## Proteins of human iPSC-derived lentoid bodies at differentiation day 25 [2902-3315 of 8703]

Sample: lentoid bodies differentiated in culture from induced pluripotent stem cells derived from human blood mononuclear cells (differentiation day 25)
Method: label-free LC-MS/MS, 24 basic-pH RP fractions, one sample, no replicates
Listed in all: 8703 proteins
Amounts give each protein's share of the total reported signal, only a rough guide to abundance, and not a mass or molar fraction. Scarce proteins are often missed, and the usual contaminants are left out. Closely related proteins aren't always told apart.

rank,gene_name,share (ppm)
2902,PNPT1,38
2903,CRYZL1,37
2904,NCK1,37
2905,JCAD,37
2906,ATP5F1D,37
2907,RPL7L1,37
2908,MTCH1,37
2909,SBSPON,37
2910,FAH,37
2911,ORC4,37
2912,MAP4K2,37
2913,POLR2H,37
2914,PDCL3,37
2915,TMTC3,37
2916,TRIM24,37
2917,POGLUT1,37
2918,GPC1,37
2919,DYSF,37
2920,TCIRG1,37
2921,DNAJA3,37
2922,MRPS7,37
2923,SLC27A4,37
2924,TOLLIP,37
2925,PALD1,37
2926,SMYD5,37
2927,NIF3L1,37
2928,RBSN,37
2929,TRAF2,37
2930,PCBD1,37
2931,SMARCD1,37
2932,ITCH,37
2933,B2M,37
2934,FDFT1,37
2935,TMEM11,37
2936,PAF1,37
2937,PWP1,37
2938,LRRC57,37
2939,CFDP1,37
2940,ZNRD2,37
2941,NOC4L,37
2942,RRP7A,37
2943,RASA3,37
2944,CTSL,37
2945,WDR91,37
2946,RDH14,37
2947,HDHD2,37
2948,FRMD8,37
2949,CACNA2D1,37
2950,PRCC,37
2951,RFC1,37
2952,MMRN2,37
2953,SMARCD2,36
2954,SRRM1,36
2955,PIP4P2,36
2956,ERCC3,36
2957,AP1S1,36
2958,COASY,36
2959,DNAAF5,36
2960,GATAD2A,36
2961,FILIP1L,36
2962,OSTF1,36
2963,CD44,36
2964,SDC1,36
2965,GALE,36
2966,ENG,36
2967,RAB4A,36
2968,NME1,36
2969,DHX8,36
2970,EFL1,36
2971,WDR18,36
2972,SAFB2,36
2973,DDX50,36
2974,TJP2,36
2975,GMDS,36
2976,ROBO1,36
2977,PLD1,36
2978,ASPN,36
2979,CSTF2,36
2980,SNTB2,36
2981,PRRC2B,36
2982,POLR2C,36
2983,NF1,36
2984,MTX1,36
2985,NCOR2,36
2986,LIG1,36
2987,NHP2,36
2988,CLPP,36
2989,AFG2A,36
2990,SMAP1,36
2991,TRAPPC11,35
2992,MAPKAP1,35
2993,MAPK8IP3,35
2994,HNMT,35
2995,TOMM5,35
2996,FMNL2,35
2997,KIRREL1,35
2998,LSM6,35
2999,PHAX,35
3000,MRPS30,35
3001,LEPR,35
3002,EPHA7,35
3003,PRKAB1,35
3004,UBXN7,35
3005,INTS4,35
3006,UPF2,35
3007,RPTOR,35
3008,DENND4C,35
3009,SLC4A1AP,35
3010,ACOT13,35
3011,RABEPK,35
3012,TMEM87A,35
3013,ATF7IP,35
3014,NHERF2,35
3015,STUB1,35
3016,VPS25,35
3017,TRMT1,35
3018,PALM,35
3019,C12orf57,35
3020,LIMD2,35
3021,EHMT2,35
3022,MFAP4,35
3023,CHD2,35
3024,STRIP1,35
3025,SPR,35
3026,MTFR1L,35
3027,RNPS1,35
3028,VPS53,35
3029,AQP1,35
3030,SYVN1,34
3031,NDUFS4,34
3032,SARDH,34
3033,RAI1,34
3034,DDX24,34
3035,C11orf68,34
3036,DCAF7,34
3037,TMEM33,34
3038,ERMP1,34
3039,DVL2,34
3040,MIA2,34
3041,NUMBL,34
3042,HRAS,34
3043,DENND2B,34
3044,NUFIP2,34
3045,RRAGA,34
3046,NOC2L,34
3047,PTPRK,34
3048,CCS,34
3049,IGBP1,34
3050,ME1,34
3051,CCDC86,34
3052,COG4,34
3053,TRAPPC8,34
3054,EXOSC2,34
3055,SRBD1,34
3056,NTMT1,34
3057,PTPN2,34
3058,STON1,34
3059,PPP4R2,34
3060,CHD1L,34
3061,PNKP,34
3062,PHKB,34
3063,TLE4,34
3064,PHLDB2,34
3065,SHOC2,34
3066,BID,34
3067,MRPL4,34
3068,DAP3,34
3069,SLC7A5,34
3070,UBE2Z,34
3071,ZC3H7A,33
3072,PKD1,33
3073,CDKN2B,33
3074,PAK1IP1,33
3075,GTF2F2,33
3076,RASIP1,33
3077,MCRIP1,33
3078,GSDME,33
3079,DIP2B,33
3080,BOD1L1,33
3081,PRKRIP1,33
3082,GNL2,33
3083,EIF4ENIF1,33
3084,SMARCB1,33
3085,SASH1,33
3086,PIK3C3,33
3087,ELMOD2,33
3088,COPS7A,33
3089,PBXIP1,33
3090,THOC1,33
3091,MGST3,33
3092,SHMT1,33
3093,TBC1D10B,33
3094,LOXL1,33
3095,CLNS1A,33
3096,COMMD10,33
3097,HDGFL3,33
3098,PRELP,33
3099,PDE3A,33
3100,NDRG2,33
3101,RBM28,33
3102,WDR43,33
3103,ZNF362,33
3104,TERF2IP,33
3105,INTS13,33
3106,TMF1,33
3107,WIPI1,33
3108,SOS1,33
3109,PIGK,33
3110,GNAO1,33
3111,HSD17B11,33
3112,MTHFD2,33
3113,TFAM,33
3114,NTM,33
3115,ADRM1,33
3116,IRF2BP1,33
3117,COMMD5,33
3118,NME3,33
3119,ARFGEF2,33
3120,THOC3,33
3121,CHP1,33
3122,WRNIP1,32
3123,SACS,32
3124,VPS51,32
3125,GATA4,32
3126,LYPLA1,32
3127,MED23,32
3128,VPS50,32
3129,CUTA,32
3130,GSK3A,32
3131,ROR2,32
3132,SLC1A5,32
3133,EP400,32
3134,MGAT1,32
3135,MRPS34,32
3136,SBF1,32
3137,VPS28,32
3138,COX6B1,32
3139,NOP14,32
3140,UBE2G1,32
3141,TARBP2,32
3142,EMC8,32
3143,PFKFB2,32
3144,SNAPIN,32
3145,RBBP9,32
3146,RALB,32
3147,COMMD3,32
3148,EML1,32
3149,PUS7,32
3150,BABAM2,32
3151,SPG11,32
3152,SCLY,32
3153,SPNS1,32
3154,NAT14,32
3155,MRPL38,32
3156,SEPTIN5,32
3157,FOXK1,32
3158,AHDC1,32
3159,PLEKHO2,32
3160,MRPL43,32
3161,NAXD,32
3162,ZFPL1,32
3163,TP53RK,32
3164,CNOT3,32
3165,MGAT2,32
3166,PPCS,32
3167,NLE1,32
3168,MCC,32
3169,USP4,32
3170,DARS2,32
3171,CIAPIN1,31
3172,UTP4,31
3173,NOP9,31
3174,WNK1,31
3175,GALT,31
3176,CHPF2,31
3177,AK6,31
3178,TRIM32,31
3179,CCDC8,31
3180,VTI1B,31
3181,TELO2,31
3182,RTF1,31
3183,NAA25,31
3184,CAMSAP2,31
3185,BRD9,31
3186,IK,31
3187,CLCN7,31
3188,CMTR1,31
3189,CIAO3,31
3190,VPS52,31
3191,CGGBP1,31
3192,ATP6V1F,31
3193,PIP4K2A,31
3194,NFXL1,31
3195,TNFAIP8,31
3196,EXOC6B,31
3197,PDP1,31
3198,XAB2,31
3199,HMBS,31
3200,STK4,31
3201,AHNAK2,31
3202,KSR1,31
3203,MAP2,31
3204,SMAD5,31
3205,COL26A1,31
3206,STT3B,31
3207,AACS,31
3208,RCOR1,31
3209,RHEB,31
3210,NEDD4,31
3211,PURA,31
3212,MRPL2,31
3213,PPP1R10,31
3214,CACHD1,31
3215,ANKRD13D,31
3216,TFPI,31
3217,ABHD16A,31
3218,TIMELESS,31
3219,CCDC9,31
3220,POLR3A,31
3221,SNX4,31
3222,INTS7,31
3223,ARHGAP28,31
3224,DDX39A,31
3225,PRPF39,30
3226,PPP4C,30
3227,TMA16,30
3228,POLR2G,30
3229,BLOC1S3,30
3230,HOMER3,30
3231,FBXL18,30
3232,UBXN6,30
3233,AARS2,30
3234,DDB2,30
3235,ZMYM3,30
3236,ANAPC7,30
3237,CHSY1,30
3238,C8orf33,30
3239,SLIT3,30
3240,DDRGK1,30
3241,ARMH3,30
3242,PTGES2,30
3243,SIAE,30
3244,ZNF445,30
3245,ANO6,30
3246,PTBP3,30
3247,CTCF,30
3248,IGSF1,30
3249,EIF2D,30
3250,NUMB,30
3251,COL16A1,30
3252,PPIE,30
3253,CMBL,30
3254,ARHGAP4,30
3255,WDR13,30
3256,ANTXR2,30
3257,GNB4,30
3258,EFHD2,30
3259,RECK,30
3260,WDR3,30
3261,NUBP1,30
3262,MFF,30
3263,ZNF618,30
3264,ECI1,30
3265,CCDC25,30
3266,CLPTM1,30
3267,POLR2I,30
3268,TBCEL,30
3269,KIF1B,30
3270,SCAF4,30
3271,HPS3,30
3272,RP2,30
3273,PSMG2,30
3274,PSMG1,30
3275,VPS8,30
3276,GGA1,30
3277,ZC3H18,30
3278,NMD3,30
3279,NCDN,30
3280,TOR1AIP2,30
3281,RBM19,30
3282,AKR1C1,30
3283,CDKN2AIP,30
3284,TRAM1,29
3285,SEPTIN3,29
3286,TRIM56,29
3287,RNF31,29
3288,PIN1,29
3289,ZNG1A/ZNG1C/ZNG1E/…,29
3290,HDAC7,29
3291,ERLIN1,29
3292,PRKAB2,29
3293,NCOR1,29
3294,DNTTIP2,29
3295,HSPA14,29
3296,EFNB1,29
3297,CHD3,29
3298,ZZEF1,29
3299,NIPSNAP2,29
3300,ZNF598,29
3301,ZFYVE26,29
3302,EMILIN2,29
3303,PURB,29
3304,GIMAP4,29
3305,IFIT5,29
3306,NOL9,29
3307,MROH1,29
3308,ZFYVE16,29
3309,BAG1,29
3310,CD248,29
3311,WDR6,29
3312,CRHBP,29
3313,MYCBP,29
3314,DDX54,29
3315,MRPS23,29